**Dctn1 (Dynactin subunit 1) in Mus musculus [O08788] (entries 1 to 242 of 484)**

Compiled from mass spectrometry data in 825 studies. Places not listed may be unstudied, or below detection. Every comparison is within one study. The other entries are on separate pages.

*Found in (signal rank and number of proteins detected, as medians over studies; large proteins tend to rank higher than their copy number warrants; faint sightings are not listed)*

• cortical neurons (Mus musculus with West Nile virus); no. 93 of 4800 (1 study)
• embryo head; no. 160 of 7400 (1 study)
• lens fiber cells; no. 140 of 2300 (1 study)
• cultured hippocampal neurons; no. 200 of 4400 (1 study)
• glomeruli; no. 320 of 9700 (1 study)
• cardiac endothelial cells; no. 160 of 2100 (1 study)
• NSC-34 cells; no. 300 of 6300 (1 study)
• B16 cells; no. 280 of 5600 (1 study)
• MH22a cells; no. 310 of 6300 (1 study)
• liver sinusoidal endothelial cells; no. 310 of 6500 (1 study)
• ventral tegmental area; no. 220 of 3200 (1 study)
• B16-F10 cells; no. 350 of 7400 (1 study)
• prefrontal cortex; no. 310 of 5600 (4 studies, 140 to 360)
• diaphragm; no. 330 of 6100 (1 study)
• forebrain; no. 290 of 4700 (2 studies, 260 to 320)
• lung fibroblasts; no. 370 of 7100 (1 study)
• mixed forebrain culture; no. 260 of 3300 (1 study)
• liver endothelial cells; no. 290 of 4100 (1 study)
• podocytes; no. 350 of 5500 (2 studies, 280 to 420)
• medial prefrontal cortex; no. 230 of 2400 (1 study)
• ML-1 cells; no. 400 of 7000 (1 study)
• thalamus; no. 340 of 5200 (2 studies, 160 to 530)
• cortico-hippocampal neurons; no. 300 of 3800 (1 study)
• glomerular endothelial cells; no. 320 of 4000 (1 study)
• skin fibroblasts; no. 380 of 5400 (1 study)
• E0771 cells; no. 410 of 6000 (1 study)
• activated CD4+ T cells; no. 360 of 4600 (2 studies, 230 to 490)
• LLC cells; no. 400 of 5500 (1 study)
• hippocampal graft (Homo sapiens with Mus musculus); no. 480 of 7600 (1 study)
• dorsal root ganglion macrophages; no. 240 of 1900 (1 study)
• brain; no. 380 of 4400 (46 studies, middle half 210 to 700)
• midbrain; no. 420 of 5100 (1 study)
• alveolar type 2 cells; no. 370 of 3700 (1 study)
• cerebral cortex; no. 400 of 4400 (16 studies, middle half 280 to 720)
• iKras PDAC cells; no. 440 of 5100 (1 study)
• cortical cultures; no. 410 of 4200 (1 study)
• CLU177 cells; no. 400 of 4100 (1 study)
• pericytes; no. 480 of 5000 (1 study)
• cortical cultures (Mus musculus with Human alphaherpesvirus 1); no. 430 of 4100 (1 study)
• primary neurons; no. 490 of 5000 (2 studies, 440 to 530)
• retina; no. 390 of 3100 (15 studies, middle half 180 to 800)
• muscle; no. 410 of 3500 (2 studies, 370 to 460)
• lymph node T cells; no. 590 of 7000 (1 study)
• N9 microglia; no. 570 of 6300 (1 study)
• cortical astrocytes; no. 450 of 3900 (2 studies, 170 to 720)
• corpus callosum; no. 520 of 5100 (2 studies, 390 to 650)
• hippocampal slice culture; no. 310 of 1800 (1 study)
• striatum; no. 510 of 4700 (11 studies, middle half 400 to 600)
• alveolar macrophages; no. 480 of 4000 (1 study)
• mesangial cells; no. 450 of 3500 (1 study)
• neocortex; no. 550 of 5100 (1 study)
• neural retina; no. 610 of 6200 (2 studies, 320 to 910)
• C2C12 cells; no. 660 of 7200 (1 study)
• fibroblasts; no. 630 of 6400 (2 studies, 400 to 850)
• pancreas; no. 550 of 4800 (4 studies, 100 to 1500)
• nucleus pulposus; no. 520 of 4300 (1 study)
• naive CD4+ T cells; no. 500 of 3800 (3 studies, 480 to 1300)
• MIN6 cells; no. 600 of 5600 (2 studies, 330 to 870)
• colon epithelium (Mus musculus with Citrobacter rodentium); no. 640 of 6300 (1 study)
• lung tumor; no. 580 of 5000 (2 studies, 560 to 590)
• peripheral nerve; no. 450 of 2900 (1 study)
• hippocampal neurons; no. 710 of 7300 (2 studies, 510 to 910)
• posterior presomitic mesoderm; no. 720 of 7400 (1 study)
• Th2 cells; no. 710 of 7200 (2 studies, 690 to 730)
• lens; no. 470 of 3100 (2 studies, 330 to 600)
• cortical neurons; no. 590 of 4900 (9 studies, middle half 190 to 650)
• cerebral microvessels; no. 410 of 2300 (1 study)
• blood myeloid cells; no. 660 of 6000 (1 study)
• spinal cord neural stem cells; no. 630 of 5400 (1 study)
• anterior presomitic mesoderm; no. 750 of 7500 (1 study)
• peritoneal mast cells; no. 600 of 4700 (1 study)
• distal colon; no. 680 of 6000 (1 study)
• bEnd.3 cells; no. 650 of 5300 (2 studies, 460 to 840)
• hippocampus; no. 570 of 4100 (47 studies, middle half 350 to 820)
• somites; no. 780 of 7500 (1 study)
• submandibular gland; no. 570 of 3900 (1 study)
• MutuDC cells; no. 750 of 6400 (1 study)
• TtT/GF cells; no. 410 of 2000 (1 study)
• NCU10K cells; no. 560 of 3600 (1 study)
• thoracic aorta; no. 840 of 7900 (1 study)
• proximal colon; no. 730 of 5900 (1 study)
• round spermatids; no. 740 of 6100 (2 studies, 370 to 1100)
• LM3 cells; no. 730 of 5800 (1 study)
• blood progenitor cells; no. 870 of 8300 (1 study)
• MPC3 cells; no. 490 of 2500 (1 study)
• frontal cortex; no. 640 of 4200 (3 studies, 640 to 930)
• sublingual gland; no. 620 of 3900 (1 study)
• colon epithelial cells; no. 700 of 4700 (5 studies, 370 to 1300)
• Purkinje cells; no. 530 of 2600 (1 study)
• spleen T cells; no. 590 of 3300 (1 study)
• dorsal root ganglion; no. 910 of 7900 (3 studies, 190 to 980)
• B cells; no. 800 of 6000 (3 studies, 560 to 860)
• right atrium; no. 770 of 5500 (2 studies, 460 to 1100)
• natural killer cells; no. 720 of 4600 (1 study)
• left atrium; no. 780 of 5300 (2 studies, 460 to 1100)
• spinal cord; no. 610 of 3300 (6 studies, 390 to 730)
• testis; no. 770 of 5200 (9 studies, middle half 430 to 1500)
• colon (Mus musculus with Citrobacter rodentium); no. 740 of 4700 (1 study)
• spermatocytes; no. 900 of 7000 (1 study)
• blood basophils; no. 660 of 3700 (1 study)
• cortex; no. 550 of 2500 (5 studies, 390 to 3800)
• intestinal organoids; no. 740 of 4600 (3 studies, 540 to 1100)
• induced regulatory T cells; no. 680 of 3800 (1 study)
• T-cell blasts; no. 710 of 4100 (1 study)
• back skin; no. 680 of 3600 (1 study)
• AML cells; no. 850 of 5600 (1 study)
• KPK cells; no. 690 of 3700 (1 study)
• Th17 cells; no. 780 of 4600 (2 studies, 370 to 1200)
• AML12 cells; no. 750 of 4100 (3 studies, 490 to 1300)
• spleen B cells; no. 910 of 5900 (2 studies, 890 to 930)
• epididymal white adipose tissue; no. 820 of 4800 (5 studies, 380 to 1300)
• embryonic cerebral cortex; no. 940 of 6200 (2 studies, 790 to 1100)
• hypothalamus; no. 750 of 3900 (9 studies, middle half 460 to 810)
• lung; no. 850 of 5000 (21 studies, middle half 560 to 1200)
• lung neutrophils; no. 770 of 4000 (2 studies, 440 to 1100)
• activated B cells; no. 1100 of 7800 (2 studies, 800 to 1400)
• head; no. 940 of 5800 (1 study)
• brainstem; no. 870 of 5000 (2 studies, 710 to 1000)
• CD4+ T cells; no. 1000 of 6600 (8 studies, middle half 820 to 1600)
• cytotoxic T cells; no. 1000 of 6600 (5 studies, 830 to 1100)
• motor cortex; no. 580 of 2100 (1 study)
• sciatic nerve; no. 940 of 5500 (6 studies, 130 to 1100)
• cortical thymic epithelial cells; no. 700 of 2900 (1 study)
• intestinal crypts; no. 800 of 3800 (2 studies, 700 to 900)
• preosteoclasts; no. 970 of 5600 (1 study)
• peritoneal exudate cells; no. 900 of 4700 (1 study)
• soleus muscle; no. 920 of 4800 (5 studies, 880 to 1300)
• spleen; no. 1100 of 6300 (12 studies, middle half 640 to 1700)
• subcutaneous adipose tissue; no. 1100 of 6200 (2 studies, 1000 to 1100)
• gastric epithelial cells; no. 880 of 4400 (1 study)
• mammary tumor cells; no. 700 of 2700 (1 study)
• cecum; no. 880 of 4200 (1 study)
• cultured microglia; no. 1100 of 7000 (1 study)
• right ventricle; no. 940 of 4800 (4 studies, 550 to 1500)
• bone marrow-derived macrophages; no. 890 of 4300 (12 studies, middle half 240 to 1100)
• Neuro-2a cells; no. 980 of 5200 (4 studies, 790 to 1900)
• reprogrammed hepatocytes; no. 840 of 3800 (1 study)
• mIMCD-3 cells; no. 970 of 5100 (2 studies, 630 to 1300)
• left ventricle; no. 950 of 4700 (6 studies, 510 to 1600)
• NIH-3T3 cells; no. 960 of 4900 (7 studies, 620 to 1700)
• visceral adipose tissue; no. 1100 of 6300 (2 studies, 980 to 1200)
• forepaw; no. 820 of 3500 (1 study)
• medial forebrain bundle; no. 530 of 1500 (1 study)
• kidney glomerulus; no. 1300 of 8800 (1 study)
• ileum; no. 860 of 3800 (2 studies, 760 to 970)
• paw skin; no. 1200 of 6900 (2 studies, 1000 to 1300)
• colonic mucus; no. 550 of 1500 (1 study)
• ventral mesencephalon; no. 540 of 1500 (1 study)
• nucleus accumbens; no. 580 of 1700 (4 studies, 330 to 740)
• cerebellum; no. 840 of 3500 (12 studies, middle half 650 to 950)
• pancreatic islets; no. 1100 of 5700 (6 studies, 430 to 1500)
• abscess interface (Mus musculus with Staphylococcus aureus); no. 660 of 2200 (1 study)
• small intestine; no. 1000 of 5200 (3 studies, 470 to 1200)
• jejunum; no. 960 of 4500 (4 studies, 590 to 3000)
• naive CD8+ T cells; no. 980 of 4700 (2 studies, 810 to 1200)
• spinal cord stem cell cultures; no. 1000 of 4900 (1 study)
• muscle satellite cells; no. 740 of 2700 (1 study)
• lung adenocarcinoma cells; no. 1100 of 5500 (1 study)
• activated splenocytes; no. 1000 of 5000 (1 study)
• lung endothelial cells; no. 440 of 900 (1 study)
• spinal cord macrophages; no. 1300 of 8400 (1 study)
• immortalized bone marrow-derived macrophages; no. 980 of 4400 (5 studies, 360 to 2100)
• bone marrow neutrophils; no. 940 of 4000 (3 studies, 510 to 1700)
• bone marrow monocytes; no. 940 of 4100 (1 study)
• kidney tubules; no. 1200 of 6100 (2 studies, 1100 to 1200)
• bone marrow pro/pre-B cells; no. 960 of 4200 (1 study)
• forebrain excitatory neurons; no. 1000 of 4700 (1 study)
• tenocytes; no. 1200 of 6200 (1 study)
• CGR8 cells; no. 1200 of 6000 (1 study)
• caudate putamen; no. 580 of 1500 (1 study)
• kidney abscess (Mus musculus with Staphylococcus aureus); no. 700 of 2100 (1 study)
• heart; no. 930 of 3600 (33 studies, middle half 480 to 1300)
• neural stem cells; no. 920 of 3600 (4 studies, 460 to 2000)
• kidney medullary cells; no. 1000 of 4200 (1 study)
• Ba/F3 cells; no. 1100 of 4900 (3 studies, 880 to 1200)
• bone marrow; no. 1200 of 6200 (3 studies, 800 to 1300)
• suprachiasmatic nucleus; no. 610 of 1500 (1 study)
• Hoxb8-derived macrophages; no. 1100 of 5100 (2 studies, 1100 to 1200)
• bone marrow-derived dendritic cells (Mus musculus with Murine coronavirus); no. 790 of 2600 (1 study)
• large intestine; no. 1300 of 7300 (1 study)
• calvarial osteoblasts; no. 1100 of 4800 (1 study)
• circle of Willis; no. 1000 of 4000 (1 study)
• cortical GFP-negative cells; no. 1000 of 3900 (2 studies, 550 to 1500)
• immortalized macrophages; no. 950 of 3400 (2 studies, 930 to 970)
• kidney; no. 1200 of 5200 (24 studies, middle half 630 to 1500)
• EpH4 cells; no. 690 of 1800 (1 study)
• aortic arch; no. 720 of 1900 (2 studies, 330 to 1100)
• MII oocytes; no. 1200 of 5200 (3 studies, 840 to 2300)
• osteoclasts; no. 960 of 3400 (1 study)
• gonadal adipose tissue; no. 1300 of 6400 (1 study)
• embryonic fibroblasts; no. 1100 of 4800 (26 studies, middle half 530 to 1400)
• heart left ventricle; no. 830 of 2500 (6 studies, 310 to 1200)
• lineage-negative bone marrow cells; no. 1000 of 4000 (1 study)
• gonadal white adipocytes; no. 1500 of 7600 (1 study)
• GT1-7 cells; no. 1000 of 3700 (1 study)
• glomerulus; no. 1100 of 4200 (5 studies, 620 to 1300)
• macrophages; no. 1200 of 5500 (2 studies, 1200 to 1300)
• skeletal muscle fibers; no. 680 of 1700 (2 studies, 440 to 920)
• tail tendon; no. 810 of 2300 (1 study)
• Hepa 1-6 cells; no. 1500 of 7800 (1 study)
• inhibitory forebrain neurons; no. 1000 of 3800 (1 study)
• astrocytes; no. 1400 of 6800 (2 studies, 1100 to 1600)
• colon; no. 980 of 3300 (12 studies, middle half 830 to 1500)
• 8-cell embryo; no. 1100 of 3900 (2 studies, 990 to 1100)
• hepatocellular carcinoma tumor; no. 570 of 1100 (1 study)
• heart endothelial cells; no. 490 of 820 (1 study)
• IMG microglial cells; no. 1500 of 7700 (2 studies, 1100 to 1900)
• bone marrow-derived dendritic cells; no. 920 of 2900 (2 studies, 850 to 990)
• kidney cortex; no. 720 of 1800 (1 study)
• Hoxb8-FL cells; no. 880 of 2600 (1 study)
• small mesenteric artery; no. 570 of 1100 (1 study)
• RAW264.7 cells; no. 1200 of 5100 (4 studies, 640 to 1900)
• spermatogonia; no. 1400 of 5900 (2 studies, 1000 to 1700)
• quadriceps muscle; no. 980 of 3100 (3 studies, 550 to 1100)
• mast cells; no. 1400 of 6600 (1 study)
• cancer-associated fibroblasts; no. 1300 of 5500 (1 study)
• preCFU-E bone marrow progenitors; no. 1200 of 4400 (1 study)
• aortic root; no. 880 of 2400 (1 study)
• preMegE bone marrow progenitors; no. 1200 of 4200 (1 study)
• brain endothelial cells; no. 1000 of 3100 (7 studies, 430 to 1800)
• primary myoblasts; no. 1300 of 5000 (2 studies, 1200 to 1300)
• brown adipose tissue; no. 1200 of 4500 (10 studies, middle half 800 to 1500)
• 1-cell embryo; no. 900 of 2500 (1 study)
• hippocampal CA pyramidal cell layer; no. 1100 of 3800 (1 study)
• 2-cell embryo; no. 860 of 2200 (1 study)
• T cells; no. 1400 of 6100 (3 studies, 770 to 2100)
• subcutaneous white adipose tissue; no. 1400 of 6100 (3 studies, 1200 to 1500)
• KP-1 cells; no. 1100 of 3600 (1 study)
• skin; no. 960 of 2600 (4 studies, 540 to 1700)
• 4-cell embryo; no. 850 of 2000 (3 studies, 700 to 1100)
• mini-oocytes; no. 1500 of 6000 (1 study)
• skeletal muscle endothelial cells; no. 530 of 810 (1 study)
• intestine; no. 1600 of 7600 (3 studies, 400 to 2100)
• small cell lung cancer cells; no. 1400 of 5700 (1 study)
• ovary; no. 1600 of 6900 (2 studies, 1100 to 2000)
• extensor digitorum longus muscle; no. 1100 of 3400 (2 studies, 910 to 1300)
• peritoneal macrophages; no. 1600 of 6800 (1 study)
• microglia; no. 1500 of 6000 (9 studies, middle half 1300 to 1800)
• triceps brachii muscle; no. 860 of 2000 (1 study)
• adipose tissue; no. 1600 of 6500 (1 study)
• hepatoma cells; no. 1800 of 8600 (1 study)
• intestinal smooth muscle; no. 600 of 960 (1 study)